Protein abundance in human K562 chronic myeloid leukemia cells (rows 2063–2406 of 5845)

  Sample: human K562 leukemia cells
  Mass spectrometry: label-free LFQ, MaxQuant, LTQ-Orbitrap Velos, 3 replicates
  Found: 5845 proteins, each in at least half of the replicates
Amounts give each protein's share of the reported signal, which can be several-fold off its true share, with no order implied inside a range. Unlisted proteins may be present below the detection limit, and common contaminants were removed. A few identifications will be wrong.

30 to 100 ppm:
  ACIN1
  ACSM3
  ADI1
  AGK
  AIMP2
  AIP
  AKAP1
  AP3M1
  APIP
  ARAP1
  ARL8A
  ARMC6
  ARMC8
  ARPC4
  ATP5MK
  ATP6V0A1
  ATP6V0A2
  ATP6V1C1
  ATXN2
  B2M
  BCAS2
  BCAT2
  BMP2K
  BUB1B
  C9J8D9
  CANT1
  CAPNS1
  CARHSP1
  CCNA2
  CDC27
  CDK11B
  CENPE
  CEP135
  CEP43
  CERT1
  CHCHD3
  CHML
  CHPF
  CIP2A
  CLASP1
  CLCC1
  CLPP
  CLPX
  CLSPN
  CNP
  CORO1B
  COX7A2
  CPSF6
  CRNKL1
  CSNK1D
  CSTF2
  CTNNA1
  CTNND1
  CUL5
  CWF19L1
  CYRIB
  DAXX
  DCTPP1
  DDRGK1
  DDX20
  DDX24
  DDX56
  DFFA
  DICER1
  DKFZp434J046
  DNPEP
  DOCK11
  DOHH
  DPF2
  DPM1
  DPYSL2
  DYNLRB1
  EDC3
  EEF1A2
  EEF1E1
  EFHD2
  EFL1
  EIF2D
  EIF4E2
  EIF4ENIF1
  ELP4
  EMC3
  EMC8
  EML3
  EP400
  EPHX2
  EPS15L1
  ERI1
  ERLEC1
  ETNK1
  EXOC1
  EXOC3
  FAHD1
  FAM120A
  FAM83H
  FAM98A
  FIS1
  FN3K
  FPGS
  GALE
  GATB
  GID8
  GIPC1
  GLG1
  GLUL
  GMDS
  GNL3L
  GNPNAT1
  GOLGA3
  GOLGA4
  GOLPH3L
  GOPC
  GPKOW
  GRK6
  GTF2E1
  GTF3C5
  GTPBP1
  GUSB
  HDAC7
  HDHD5
  HEATR3
  HEBP2
  HELLS
  HELZ
  HERC2
  HMG20A
  HNRNPUL1
  HSF1
  ICAM1
  IDH2
  IGF2BP2
  IMPA1
  INTS11
  INTS9
  IRGQ
  ITPK1
  IVNS1ABP
  KIF14
  KIF21A
  KIF4A
  KIFBP
  KLHDC4
  KMT2A
  KMT2D
  KNL1
  KYAT3
  LAMTOR3
  LANCL2
  LPCAT1
  LRRFIP1
  LSM1
  MAD1L1
  MAP1S
  MAPK8
  MAVS
  MCM3AP
  MNAT1
  MPHOSPH6
  MRPL13
  MRPL15
  MRS2
  MSH3
  MTIF2
  MTR
  MTX1
  MYADM
  MYL12B/MYL12A
  NAA20
  NADK2
  NAPRT
  NCDN
  NCR3LG1
  NDC1
  NDC80
  NDUFAF3
  NDUFB10
  NDUFS8
  NDUFV2
  NELFB
  NFKB1
  NFU1
  NHLRC2
  NIF3L1
  NKRF
  NLRP2
  NMT1
  NOA1
  NOL8
  NOL9
  NOLC1
  NOM1
  NSRP1
  NT5DC1
  NUB1
  NUDT16L1
  NUDT21
  NUMB
  OSBPL11
  OXSM
  PACSIN2
  PAFAH1B2
  PAK4
  PANK4
  PC
  PDCD6
  PDE12
  PDF
  PDPK1/PDPK2P
  PELP1
  PHF10
  PHF6
  PIH1D1
  PIK3R4
  PIN4
  PLCB3
  PLCG1
  PLD3
  PLOD3
  PMM2
  POLD2
  POLDIP3
  POLR1D
  POLR1F
  POLR1G
  POP1
  PPIG
  PPM1B
  PPOX
  PPP1CB
  PPP4R1
  PREPL
  PRKAA1
  PRKACA
  PRRC2B
  PTCD1
  PTDSS1
  PTPN11
  PUM3
  QTRT2
  RABGAP1
  RAC1
  RAD21
  RAI14
  RANBP3
  RAP1GDS1
  RAP2B
  RBM12B
  RBM22
  RBM26
  RBM3
  RBM6
  RCOR1
  RDH13
  REEP4
  REPS1
  REXO4
  RHOT1
  RNF214
  RPAIN
  RRAS2
  RRP1B
  RRP9
  RTN4IP1
  RUFY1
  S100A11
  SCP2
  SDHB
  SEPHS1
  SETD3
  SFN
  SLC25A1
  SLC27A2
  SLC27A4
  SMARCAD1
  SMC5
  SMPD4
  SNU13
  SNX6
  SPAG9
  SRPRA
  STAM
  STAT5B
  STRBP
  STXBP5
  TAOK3
  TASOR
  TBC1D15
  TBC1D23
  TBC1D24
  TBK1
  TBL2
  TCAF1
  TDRKH
  THADA
  TIMM17B
  TLK1
  TM9SF1
  TM9SF3
  TM9SF4
  TMED5
  TMOD1
  TNPO2
  TOMM22
  TOMM5
  TP53RK
  TRAPPC13
  TRAPPC8
  TRIP13
  TRIT1
  TRMT11
  TRMT5
  TTC19
  TUBGCP4
  TXLNG
  TXNRD2
  UBE2D3/UBE2D2
  UBE2I
  UBL4A
  UBR3
  UBR7
  URB2
  USP34
  USP4
  UTP25
  UTP3
  VAMP7
  VAMP8
  VPS16
  VPS26B
  VPS33A
  VPS33B
  VPS45
  WBP11
  WDR26
  WDR41
  WDR6
  WDR70
  WDR82
  YKT6
  ZC3H7A
  ZC3HC1
  ZMYND8
  ZNF598
  ZPR1